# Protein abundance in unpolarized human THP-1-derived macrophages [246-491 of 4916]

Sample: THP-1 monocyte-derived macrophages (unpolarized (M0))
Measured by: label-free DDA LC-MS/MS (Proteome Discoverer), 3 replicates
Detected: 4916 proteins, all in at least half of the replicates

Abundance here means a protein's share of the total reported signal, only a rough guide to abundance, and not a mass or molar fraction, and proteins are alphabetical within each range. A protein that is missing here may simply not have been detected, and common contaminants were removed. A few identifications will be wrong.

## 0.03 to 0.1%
ACAD9
ACADM
ACAT1
AHCY
ALDH2
ALDOC
ANP32A
ANPEP
ANXA11
ANXA2
AP2B1
APEX1
ARCN1
ARHGDIA
ARHGEF2
ARPC3
ARPC4
ARPC5
ATIC
ATL3
ATP13A1
ATP5F1C
ATP5MK
ATP5PB
ATP5PD
ATP5PO
ATP6V1A
ATP6V1B2
BASP1
BCAP31
CACYBP
CAND1
CDC37
CDC42
CHI3L1
COMT
COPB1
COPB2
COPG1
CORO1B
COTL1
CRIP1
CS
CSE1L
CSTB
CTSD
CTSG
CUL4A
CYFIP1
CYRIB
DARS1
DDB1
DDOST
DDX1
DDX17
DDX21
DECR1
DHX15
DIAPH1
DLD
DNM1L
DOCK8
EEF1B2
EEF1D
EIF2S1
EIF2S3
EIF3A
EIF3B
EIF4A3
EIF4G1
EIF5A
ERLIN2
ERP44
ESYT1
ESYT2
EZR
FH
FLNB
FUBP1
GARS1
GART
GCN1
GLUD1
GNAI2
GNB2
GTF2I
H2AC21
H2AZ2
HMGB2
HNRNPF
HNRNPR
HP1BP3
HSD17B4
IARS1
IARS2
IDH1
IGF2R
IMMT
IMPDH2
ITCH
LARS1
LASP1
LONP1
LRRC59
MATR3
MIF
MTDH
MTHFD1
MYL12B
MYO1F
NAA15
NACA
NAP1L1
NARS1
NASP
NLN
NME2
NNT
NPC2
NPEPPS
NSF
NUCB2
NUDC
OLA1
PABPC1
PACSIN2
PAICS
PAK2
PCBP2
PCM1
PDLIM5
PEBP1
PFKP
PGM2
PHGDH
PLD3
PPT1
PRDX3
PRPF8
PSMA1
PSMA6
PSMA7
PSMC2
PSMC6
PSMD1
PSMD2
PSME2
PTGES3
PTPN6
PTPRC
PYGB
QARS1
QPRT
RAB5C
RANBP1
RAP1B
RARS1
RCC2
RHOA
RPL10
RPL10A
RPL11
RPL13
RPL13A
RPL14
RPL15
RPL17
RPL18A
RPL21
RPL22
RPL23
RPL23A
RPL24
RPL26
RPL27
RPL27A
RPL29
RPL30
RPL31
RPL32
RPL34
RPL36
RPN2
RPS10
RPS13
RPS15A
RPS17
RPS20
RPS21
RPS23
RPS25
RPS26
RPS27
RPS5
RTN4
RUVBL2
SCP2
SDHA
SET
SF3B1
SF3B2
SF3B3
SH3BGRL
SH3BGRL3
SHMT2
SLC25A5
SMAP2
SNRNP200
SNRNP70
SNRPD2
SOD1
SQOR
SRSF1
SRSF6
SRSF7
SSB
ST13
STAT1
STMN1
STT3A
SUB1
TARS1
TMSB4X
TOP1
TPD52L2
TPP2
TPR
TPT1
TRIM28
TUBA1A
TUBA4A
TUBB6
U2AF2
UBA2
UGGT1
UQCRC1
UQCRC2
VAPA
VAT1
VDAC2
VDAC3
VPS35
XPO1
YWHAB
ZFR
ZYX